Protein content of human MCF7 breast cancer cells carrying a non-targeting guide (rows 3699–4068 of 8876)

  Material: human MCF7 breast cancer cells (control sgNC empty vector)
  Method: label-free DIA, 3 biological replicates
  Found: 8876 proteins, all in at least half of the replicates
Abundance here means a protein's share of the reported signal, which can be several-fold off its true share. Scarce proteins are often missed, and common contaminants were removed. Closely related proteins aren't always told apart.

| symbol | description | share (ppm) |
| --- | --- | --- |
| ILK | Scaffold protein ILK | 31 |
| MBD3 | Methyl-CpG-binding domain protein 3 | 31 |
| LAPTM4A | Lysosomal-associated transmembrane protein 4A | 31 |
| ARHGAP29 | Rho GTPase-activating protein 29 | 31 |
| PPP6R1 | Serine/threonine-protein phosphatase 6 regulatory subunit 1 | 31 |
| TP53I3 | Quinone oxidoreductase PIG3 | 31 |
| TAF6 | Transcription initiation factor TFIID subunit 6 | 31 |
| GMEB1 | Glucocorticoid modulatory element-binding protein 1 | 31 |
| CNOT10 | CCR4-NOT transcription complex subunit 10 | 31 |
| C4orf33 | UPF0462 protein C4orf33 | 31 |
| CEBPB | CCAAT/enhancer-binding protein beta | 31 |
| ZNF326 | DBIRD complex subunit ZNF326 | 31 |
| TAB1 | TGF-beta-activated kinase 1 and MAP3K7-binding protein 1 | 31 |
| GTPBP1 | GTP-binding protein 1 | 31 |
| ZMYM2 | Zinc finger MYM-type protein 2 | 31 |
| SPICE1 | Spindle and centriole-associated protein 1 | 31 |
| LRSAM1 | E3 ubiquitin-protein ligase LRSAM1 | 31 |
| ELP3 | Elongator complex protein 3 | 31 |
| ACBD6 | Acyl-CoA-binding domain-containing protein 6 | 31 |
| FAF1 | FAS-associated factor 1 | 31 |
| LRCH4 | Leucine-rich repeat and calponin homology domain-containing protein 4 | 31 |
| SCO1 | Protein SCO1 homolog, mitochondrial | 31 |
| WDR82 | WD repeat-containing protein 82 | 31 |
| PIK3C2A | Phosphatidylinositol 4-phosphate 3-kinase C2 domain-containing subunit alpha | 31 |
| TIMM29 | Mitochondrial import inner membrane translocase subunit Tim29 | 31 |
| STK11IP | Serine/threonine-protein kinase 11-interacting protein | 31 |
| EMC7 | Endoplasmic reticulum membrane protein complex subunit 7 | 31 |
| XPNPEP1 | Xaa-Pro aminopeptidase 1 | 31 |
| ZNHIT2 | Zinc finger HIT domain-containing protein 2 | 31 |
| RRP36 | Ribosomal RNA processing protein 36 homolog | 31 |
| VPS52 | Vacuolar protein sorting-associated protein 52 homolog | 31 |
| GTPBP3 | 5-taurinomethyluridine-[tRNA] synthase subunit GTPB3, mitochondrial | 31 |
| COPS3 | COP9 signalosome complex subunit 3 | 31 |
| ALKBH5 | RNA demethylase ALKBH5 | 31 |
| SMG5 | Nonsense-mediated mRNA decay factor SMG5 | 31 |
| SLAIN2 | SLAIN motif-containing protein 2 | 31 |
| UTP3 | Something about silencing protein 10 | 31 |
| UBTD1 | Ubiquitin domain-containing protein 1 | 31 |
| GLT8D1 | Glycosyltransferase 8 domain-containing protein 1 | 31 |
| ALG9 | Alpha-1,2-mannosyltransferase ALG9 | 31 |
| ZNF598 | E3 ubiquitin-protein ligase ZNF598 | 31 |
| PCIF1 | mRNA (2'-O-methyladenosine-N(6)-)-methyltransferase | 31 |
| GOSR2 | Golgi SNAP receptor complex member 2 | 31 |
| PRCP | Lysosomal Pro-X carboxypeptidase | 31 |
| PNPLA8 | Calcium-independent phospholipase A2-gamma | 31 |
| ACTR6 | Actin-related protein 6 | 31 |
| AP4B1 | AP-4 complex subunit beta-1 | 31 |
| ANLN | Anillin | 31 |
| LAMC1 | Laminin subunit gamma-1 | 31 |
| LDLR | Low-density lipoprotein receptor | 31 |
| OSBPL1A | Oxysterol-binding protein-related protein 1 | 31 |
| PPP4R3B | Serine/threonine-protein phosphatase 4 regulatory subunit 3B | 31 |
| KMT2D | Histone-lysine N-methyltransferase 2D | 31 |
| STAT6 | Signal transducer and activator of transcription 6 | 31 |
| CDC42EP4 | Cdc42 effector protein 4 | 31 |
| DDX50 | ATP-dependent RNA helicase DDX50 | 31 |
| ARPC1A | Actin-related protein 2/3 complex subunit 1A | 31 |
| NIPSNAP2 | Protein NipSnap homolog 2 | 31 |
| RNF41 | E3 ubiquitin-protein ligase NRDP1 | 31 |
| VPS26B | Vacuolar protein sorting-associated protein 26B | 31 |
| EXOC5 | Exocyst complex component 5 | 31 |
| DIP2A | Disco-interacting protein 2 homolog A | 31 |
| KIF23 | Kinesin-like protein KIF23 | 31 |
| PPM1H | Protein phosphatase 1H | 31 |
| IDUA | Alpha-L-iduronidase | 31 |
| CWC27 | Spliceosome-associated protein CWC27 homolog | 31 |
| VAMP7 | Vesicle-associated membrane protein 7 | 30 |
| SLC27A1 | Long-chain fatty acid transport protein 1 | 30 |
| PDPR | Pyruvate dehydrogenase phosphatase regulatory subunit, mitochondrial | 30 |
| KIAA1191 | Putative monooxygenase p33MONOX | 30 |
| FRYL | Protein furry homolog-like | 30 |
| PPFIA1 | Liprin-alpha-1 | 30 |
| PHAX | Phosphorylated adapter RNA export protein | 30 |
| DOCK7 | Dedicator of cytokinesis protein 7 | 30 |
| OSTM1 | Osteopetrosis-associated transmembrane protein 1 | 30 |
| NRDE2 | Nuclear exosome regulator NRDE2 | 30 |
| SMARCAD1 | SWI/SNF-related matrix-associated actin-dependent regulator of chromatin subfamily A containing DEAD/H box 1 | 30 |
| CHD1 | Chromodomain-helicase-DNA-binding protein 1 | 30 |
| MANBA | Beta-mannosidase | 30 |
| PCM1 | Pericentriolar material 1 protein | 30 |
| HSPB8 | Heat shock protein beta-8 | 30 |
| MCRS1 | Microspherule protein 1 | 30 |
| CIZ1 | Cip1-interacting zinc finger protein | 30 |
| HPF1 | Histone PARylation factor 1 | 30 |
| MMAA | Methylmalonic aciduria type A protein, mitochondrial | 30 |
| COMMD4 | COMM domain-containing protein 4 | 30 |
| PLXNA1 | Plexin-A1 | 30 |
| ANKRD27 | Ankyrin repeat domain-containing protein 27 | 30 |
| TOLLIP | Toll-interacting protein | 30 |
| MRPL16 | Large ribosomal subunit protein uL16m | 30 |
| CHPF2 | Chondroitin sulfate glucuronyltransferase | 30 |
| PARP9 | Protein mono-ADP-ribosyltransferase PARP9 | 30 |
| DHX33 | ATP-dependent RNA helicase DHX33 | 30 |
| TOM1 | Target of Myb1 membrane trafficking protein | 30 |
| CBR4 | 3-oxoacyl-[acyl-carrier-protein] reductase | 30 |
| CCDC50 | Coiled-coil domain-containing protein 50 | 30 |
| POLA2 | DNA polymerase alpha subunit B | 30 |
| CAMK2G | Calcium/calmodulin-dependent protein kinase type II subunit gamma | 30 |
| TXNDC15 | Thioredoxin domain-containing protein 15 | 30 |
| TAF15 | TATA-binding protein-associated factor 2N | 30 |
| PRKAG3 | 5'-AMP-activated protein kinase subunit gamma-3 | 30 |
| PHLDB1 | Pleckstrin homology-like domain family B member 1 | 30 |
| PALM3 | Paralemmin-3 | 30 |
| NDUFAF5 | Arginine-hydroxylase NDUFAF5, mitochondrial | 30 |
| CIT | Citron Rho-interacting kinase | 30 |
| CASP7 | Caspase-7 | 30 |
| THTPA | Thiamine-triphosphatase | 30 |
| MED29 | Mediator of RNA polymerase II transcription subunit 29 | 30 |
| ACAT2 | Acetyl-CoA acetyltransferase, cytosolic | 30 |
| NEDD1 | Protein NEDD1 | 30 |
| OTUD7B | OTU domain-containing protein 7B | 30 |
| GSE1 | Genetic suppressor element 1 | 30 |
| P4HA2 | Prolyl 4-hydroxylase subunit alpha-2 | 30 |
| DYM | Dymeclin | 30 |
| TASOR2 | Protein TASOR 2 | 30 |
| MEAK7 | MTOR-associated protein MEAK7 | 30 |
| UBA3 | NEDD8-activating enzyme E1 catalytic subunit | 30 |
| ERG28 | Ergosterol biosynthetic protein 28 homolog | 30 |
| MRPS34 | Small ribosomal subunit protein mS34 | 30 |
| ABRAXAS2 | BRISC complex subunit Abraxas 2 | 30 |
| PTPN6 | Tyrosine-protein phosphatase non-receptor type 6 | 30 |
| TRIP11 | Thyroid receptor-interacting protein 11 | 30 |
| GCAT | 2-amino-3-ketobutyrate coenzyme A ligase, mitochondrial | 30 |
| KDM5B | Lysine-specific demethylase 5B | 30 |
| REXO2 | Oligoribonuclease, mitochondrial | 30 |
| TRIOBP | TRIO and F-actin-binding protein | 30 |
| CAMLG | Guided entry of tail-anchored proteins factor CAMLG | 30 |
| WTAP | Pre-mRNA-splicing regulator WTAP | 30 |
| BICD2 | Protein bicaudal D homolog 2 | 30 |
| CTDSPL2 | CTD small phosphatase-like protein 2 | 30 |
| ARHGAP10 | Rho GTPase-activating protein 10 | 30 |
| HOMER1 | Homer protein homolog 1 | 30 |
| INTS12 | Integrator complex subunit 12 | 30 |
| RBM24 | RNA-binding protein 24 | 30 |
| MRPS21 | Small ribosomal subunit protein bS21m | 30 |
| ZMPSTE24 | CAAX prenyl protease 1 homolog | 29 |
| NTAN1 | Protein N-terminal asparagine amidohydrolase | 29 |
| PKP4 | Plakophilin-4 | 29 |
| TBC1D30 | TBC1 domain family member 30 | 29 |
| MPC2 | Mitochondrial pyruvate carrier 2 | 29 |
| MYSM1 | Deubiquitinase MYSM1 | 29 |
| TNFRSF10B | Tumor necrosis factor receptor superfamily member 10B | 29 |
| TMEM164 | Transmembrane protein 164 | 29 |
| INTS14 | Integrator complex subunit 14 | 29 |
| ARMC6 | Armadillo repeat-containing protein 6 | 29 |
| CD320 | CD320 antigen | 29 |
| RTF2 | Replication termination factor 2 | 29 |
| GCC2 | GRIP and coiled-coil domain-containing protein 2 | 29 |
| CDC16 | Cell division cycle protein 16 homolog | 29 |
| ZFAND1 | AN1-type zinc finger protein 1 | 29 |
| ALG8 | Dolichyl pyrophosphate Glc1Man9GlcNAc2 alpha-1,3-glucosyltransferase | 29 |
| CDYL2 | Chromodomain Y-like protein 2 | 29 |
| MRTFB | Myocardin-related transcription factor B | 29 |
| EDEM3 | ER degradation-enhancing alpha-mannosidase-like protein 3 | 29 |
| IAH1 | Isoamyl acetate-hydrolyzing esterase 1 homolog | 29 |
| TIMM23 | Mitochondrial import inner membrane translocase subunit Tim23 | 29 |
| NCOR2 | Nuclear receptor corepressor 2 | 29 |
| DCAF8 | DDB1- and CUL4-associated factor 8 | 29 |
| GALNT1 | Polypeptide N-acetylgalactosaminyltransferase 1 | 29 |
| FLYWCH2 | FLYWCH family member 2 | 29 |
| IRF2BP1 | Interferon regulatory factor 2-binding protein 1 | 29 |
| YRDC | Threonylcarbamoyl-AMP synthase | 29 |
| ZDHHC20 | Palmitoyltransferase ZDHHC20 | 29 |
| CLTA | Clathrin light chain A | 29 |
| SPDL1 | Protein Spindly | 29 |
| GRPEL2 | GrpE protein homolog 2, mitochondrial | 29 |
| GRSF1 | G-rich sequence factor 1 | 29 |
| BRK1 | Protein BRICK1 | 29 |
| PI4KB | Phosphatidylinositol 4-kinase beta | 29 |
| MAN2A1 | Alpha-mannosidase 2 | 29 |
| CCDC22 | Coiled-coil domain-containing protein 22 | 29 |
| CNOT7 | CCR4-NOT transcription complex subunit 7 | 29 |
| RAB1A | Ras-related protein Rab-1A | 29 |
| GALNT2 | Polypeptide N-acetylgalactosaminyltransferase 2 | 29 |
| COMMD9 | COMM domain-containing protein 9 | 29 |
| AARSD1 | Alanyl-tRNA editing protein Aarsd1 | 29 |
| CTIF | CBP80/20-dependent translation initiation factor | 29 |
| NUBPL | Iron-sulfur cluster transfer protein NUBPL | 29 |
| RNF14 | E3 ubiquitin-protein ligase RNF14 | 29 |
| FAM234A | Protein FAM234A | 29 |
| NAA30 | N-alpha-acetyltransferase 30 | 29 |
| EIF4EBP1 | Eukaryotic translation initiation factor 4E-binding protein 1 | 29 |
| EAPP | E2F-associated phosphoprotein | 29 |
| UBR2 | E3 ubiquitin-protein ligase UBR2 | 29 |
| PSME4 | Proteasome activator complex subunit 4 | 29 |
| GON4L | GON-4-like protein | 29 |
| MCU | Calcium uniporter protein, mitochondrial | 29 |
| ZC3H7A | Zinc finger CCCH domain-containing protein 7A | 29 |
| CHP1 | Calcineurin B homologous protein 1 | 29 |
| LDAH | Lipid droplet-associated hydrolase | 29 |
| TRIM14 | Tripartite motif-containing protein 14 | 29 |
| DDHD1 | Phospholipase DDHD1 | 29 |
| PPIL4 | Peptidyl-prolyl cis-trans isomerase-like 4 | 29 |
| SKIC8 | Superkiller complex protein 8 | 29 |
| NMRAL1 | NmrA-like family domain-containing protein 1 | 29 |
| RRAGA | Ras-related GTP-binding protein A | 29 |
| C2orf49 | Ashwin | 29 |
| ANO10 | Anoctamin-10 | 29 |
| DEPTOR | DEP domain-containing mTOR-interacting protein | 29 |
| NRCAM | Neuronal cell adhesion molecule | 29 |
| ORC5 | Origin recognition complex subunit 5 | 29 |
| PPHLN1 | Periphilin-1 | 29 |
| PVR | Poliovirus receptor | 28 |
| AP3S1 | AP-3 complex subunit sigma-1 | 28 |
| LLGL1 | Lethal(2) giant larvae protein homolog 1 | 28 |
| YTHDF3 | YTH domain-containing family protein 3 | 28 |
| TRAPPC6B | Trafficking protein particle complex subunit 6B | 28 |
| TBC1D24 | TBC1 domain family member 24 | 28 |
| HSF1 | Heat shock factor protein 1 | 28 |
| DPP9 | Dipeptidyl peptidase 9 | 28 |
| ZC3H13 | Zinc finger CCCH domain-containing protein 13 | 28 |
| AFTPH | Aftiphilin | 28 |
| HMCES | Abasic site processing protein HMCES | 28 |
| SNAP47 | Synaptosomal-associated protein 47 | 28 |
| KCTD3 | BTB/POZ domain-containing protein KCTD3 | 28 |
| MAX | Protein max | 28 |
| Q71N00 | C75F | 28 |
| DDX59 | Probable ATP-dependent RNA helicase DDX59 | 28 |
| EHD3 | EH domain-containing protein 3 | 28 |
| KANSL2 | KAT8 regulatory NSL complex subunit 2 | 28 |
| DUSP9 | Dual specificity protein phosphatase 9 | 28 |
| PPP2R5C | Serine/threonine-protein phosphatase 2A 56 kDa regulatory subunit gamma isoform | 28 |
| PKN2 | Serine/threonine-protein kinase N2 | 28 |
| SAP130 | Histone deacetylase complex subunit SAP130 | 28 |
| ARMC8 | Armadillo repeat-containing protein 8 | 28 |
| SDAD1 | Protein SDA1 homolog | 28 |
| PSTPIP2 | Proline-serine-threonine phosphatase-interacting protein 2 | 28 |
| AGMAT | Guanidino acid hydrolase, mitochondrial | 28 |
| NOTCH3 | Neurogenic locus notch homolog protein 3 | 28 |
| SEPHS1 | Selenide, water dikinase 1 | 28 |
| MTMR14 | Phosphatidylinositol-3,5-bisphosphate 3-phosphatase MTMR14 | 28 |
| RAP1GDS1 | Rap1 GTPase-GDP dissociation stimulator 1 | 28 |
| FBXO7 | F-box only protein 7 | 28 |
| IRF2BPL | Probable E3 ubiquitin-protein ligase IRF2BPL | 28 |
| CWC15 | Spliceosome-associated protein CWC15 homolog | 28 |
| GPALPP1 | GPALPP motifs-containing protein 1 | 28 |
| PLXNB2 | Plexin-B2 | 28 |
| RBIS | Ribosomal biogenesis factor | 28 |
| AVEN | Cell death regulator Aven | 28 |
| COMMD8 | COMM domain-containing protein 8 | 28 |
| RNF214 | RING finger protein 214 | 28 |
| MRPL28 | Large ribosomal subunit protein bL28m | 28 |
| ESF1 | ESF1 homolog | 28 |
| MICAL3 | [F-actin]-monooxygenase MICAL3 | 28 |
| PI4KA | Phosphatidylinositol 4-kinase alpha | 28 |
| XAB2 | Pre-mRNA-splicing factor SYF1 | 28 |
| FANCD2 | Fanconi anemia group D2 protein | 28 |
| HOOK1 | Protein Hook homolog 1 | 28 |
| SLC11A2 | Natural resistance-associated macrophage protein 2 | 28 |
| CYP4F11 | Cytochrome P450 4F11 | 28 |
| REEP3 | Receptor expression-enhancing protein 3 | 28 |
| ZBTB8OS | Protein archease | 28 |
| LPIN3 | Phosphatidate phosphatase LPIN3 | 28 |
| RB1 | Retinoblastoma-associated protein | 28 |
| REPS1 | RalBP1-associated Eps domain-containing protein 1 | 28 |
| YTHDF1 | YTH domain-containing family protein 1 | 28 |
| HCCS | Holocytochrome c-type synthase | 28 |
| STARD13 | StAR-related lipid transfer protein 13 | 28 |
| TXLNA | Alpha-taxilin | 28 |
| DCK | Deoxycytidine kinase | 28 |
| MAPRE3 | Microtubule-associated protein RP/EB family member 3 | 28 |
| MRPL20 | Large ribosomal subunit protein bL20m | 28 |
| ZC3H7B | Zinc finger CCCH domain-containing protein 7B | 28 |
| SUOX | Sulfite oxidase, mitochondrial | 28 |
| ZNF185 | Zinc finger protein 185 | 28 |
| SLC7A2 | Cationic amino acid transporter 2 | 28 |
| CRYBG1 | Beta/gamma crystallin domain-containing protein 1 | 28 |
| CIC | Protein capicua homolog | 28 |
| PLSCR1 | Phospholipid scramblase 1 | 28 |
| MED13L | Mediator of RNA polymerase II transcription subunit 13-like | 28 |
| FRA10AC1 | Protein FRA10AC1 | 28 |
| CTDP1 | RNA polymerase II subunit A C-terminal domain phosphatase | 28 |
| CAPN7 | Calpain-7 | 28 |
| CDKN2AIP | CDKN2A-interacting protein | 28 |
| CDIPT | CDP-diacylglycerol--inositol 3-phosphatidyltransferase | 28 |
| IL17RA | Interleukin-17 receptor A | 28 |
| MED18 | Mediator of RNA polymerase II transcription subunit 18 | 28 |
| KMT2A | Histone-lysine N-methyltransferase 2A | 27 |
| MRTO4 | mRNA turnover protein 4 homolog | 27 |
| MACF1 | Microtubule-actin cross-linking factor 1, isoforms 1/2/3/4/5 | 27 |
| SPAST | Spastin | 27 |
| OSTC | Oligosaccharyltransferase complex subunit OSTC | 27 |
| HMGCR | 3-hydroxy-3-methylglutaryl-coenzyme A reductase | 27 |
| CCNB1 | G2/mitotic-specific cyclin-B1 | 27 |
| CAMK1 | Calcium/calmodulin-dependent protein kinase type 1 | 27 |
| BECN1 | Beclin-1 | 27 |
| INTS9 | Integrator complex subunit 9 | 27 |
| ABCB7 | Iron-sulfur clusters transporter ABCB7, mitochondrial | 27 |
| BRAT1 | Integrator complex assembly factor BRAT1 | 27 |
| FBXL6 | F-box/LRR-repeat protein 6 | 27 |
| MT-ND5 | NADH-ubiquinone oxidoreductase chain 5 | 27 |
| PON2 | Serum paraoxonase/arylesterase 2 | 27 |
| IMPA2 | Inositol monophosphatase 2 | 27 |
| MMTAG2 | Multiple myeloma tumor-associated protein 2 | 27 |
| ECT2 | Protein ECT2 | 27 |
| NEDD4 | E3 ubiquitin-protein ligase NEDD4 | 27 |
| KIAA1033 | KIAA1033 protein | 27 |
| GTPBP10 | GTP-binding protein 10 | 27 |
| ABR | Active breakpoint cluster region-related protein | 27 |
| MRPL34 | Large ribosomal subunit protein bL34m | 27 |
| MGMT | Methylated-DNA--protein-cysteine methyltransferase | 27 |
| NIPBL | Nipped-B-like protein | 27 |
| MGAT1 | Alpha-1,3-mannosyl-glycoprotein 2-beta-N-acetylglucosaminyltransferase | 27 |
| TRIM4 | E3 ubiquitin-protein ligase TRIM4 | 27 |
| PHKA1 | Phosphorylase b kinase regulatory subunit alpha, skeletal muscle isoform | 27 |
| PI4K2A | Phosphatidylinositol 4-kinase type 2-alpha | 27 |
| SMARCA2 | SWI/SNF-related matrix-associated actin-dependent regulator of chromatin subfamily A member 2 | 27 |
| IFI35 | Interferon-induced 35 kDa protein | 27 |
| MICALL1 | MICAL-like protein 1 | 27 |
| MZT2B | Mitotic-spindle organizing protein 2B | 27 |
| EPS8L1 | Epidermal growth factor receptor kinase substrate 8-like protein 1 | 27 |
| DUS1L | tRNA-dihydrouridine(16/17) synthase [NAD(P)(+)]-like | 27 |
| KIF2C | Kinesin-like protein KIF2C | 27 |
| SH3PXD2B | SH3 and PX domain-containing protein 2B | 27 |
| ANKRD17 | Ankyrin repeat domain-containing protein 17 | 27 |
| YAP1 | Transcriptional coactivator YAP1 | 27 |
| UFSP2 | Ufm1-specific protease 2 | 27 |
| SNAPC4 | snRNA-activating protein complex subunit 4 | 27 |
| SLC35F6 | Solute carrier family 35 member F6 | 27 |
| UBE2D3/UBE2D2 | Ubiquitin-conjugating enzyme E2 D3 | 27 |
| TSPAN15 | Tetraspanin-15 | 27 |
| ZFAND6 | AN1-type zinc finger protein 6 | 27 |
| FAM241A | Uncharacterized protein FAM241A | 27 |
| CDK13 | Cyclin-dependent kinase 13 | 27 |
| TMEM161A | Transmembrane protein 161A | 27 |
| ARID4B | AT-rich interactive domain-containing protein 4B | 27 |
| RPS6KA5 | Ribosomal protein S6 kinase alpha-5 | 27 |
| ALG13 | UDP-N-acetylglucosamine transferase subunit ALG13 | 27 |
| IGF2BP2 | Insulin-like growth factor 2 mRNA-binding protein 2 | 27 |
| ANAPC4 | Anaphase-promoting complex subunit 4 | 27 |
| MAP7D1 | MAP7 domain-containing protein 1 | 27 |
| SMARCA1 | SWI/SNF-related matrix-associated actin-dependent regulator of chromatin subfamily A member 1 | 27 |
| MTMR6 | Phosphatidylinositol-3,5-bisphosphate 3-phosphatase MTMR6 | 27 |
| BPGM | Bisphosphoglycerate mutase | 27 |
| PHIP | PH-interacting protein | 27 |
| RABEPK | Rab9 effector protein with kelch motifs | 27 |
| WDR7 | WD repeat-containing protein 7 | 27 |
| GUSB | Beta-glucuronidase | 27 |
| EPM2AIP1 | EPM2A-interacting protein 1 | 27 |
| CBLL1 | E3 ubiquitin-protein ligase Hakai | 27 |
| RAB12 | Ras-related protein Rab-12 | 27 |
| SNX29 | Sorting nexin-29 | 27 |
| POP4 | Ribonuclease P protein subunit p29 | 27 |
| GK | Glycerol kinase | 27 |
| RIOX2 | Ribosomal oxygenase 2 | 27 |
| NLRX1 | NLR family member X1 | 27 |
| SENP1 | Sentrin-specific protease 1 | 27 |
| NAA20 | N-alpha-acetyltransferase 20 | 27 |
| COQ6 | Ubiquinone biosynthesis monooxygenase COQ6, mitochondrial | 27 |
| MLPH | Melanophilin | 27 |
| PPP2R5B | Serine/threonine-protein phosphatase 2A 56 kDa regulatory subunit beta isoform | 27 |
| BCAP29 | B-cell receptor-associated protein 29 | 27 |
| PHF14 | PHD finger protein 14 | 27 |
| RPS19BP1 | Active regulator of SIRT1 | 27 |
| SNX8 | Sorting nexin-8 | 27 |
| CHD2 | Chromodomain-helicase-DNA-binding protein 2 | 26 |
| SLC27A3 | Long-chain fatty acid transport protein 3 | 26 |
| TAOK1 | Serine/threonine-protein kinase TAO1 | 26 |
| CDC34 | Ubiquitin-conjugating enzyme E2 R1 | 26 |
| RIPK2 | Receptor-interacting serine/threonine-protein kinase 2 | 26 |
| MCRIP1 | Mapk-regulated corepressor-interacting protein 1 | 26 |
| ATP6V0A2 | V-type proton ATPase 116 kDa subunit a 2 | 26 |
| ERI1 | 3'-5' exoribonuclease 1 | 26 |
| ATXN2 | Ataxin-2 | 26 |
| STBD1 | Starch-binding domain-containing protein 1 | 26 |
| DIAPH2 | Protein diaphanous homolog 2 | 26 |
| RABEP1 | Rab GTPase-binding effector protein 1 | 26 |
| RCN2 | Reticulocalbin-2 | 26 |
| SPATA20 | Spermatogenesis-associated protein 20 | 26 |
| RDH13 | Retinol dehydrogenase 13 | 26 |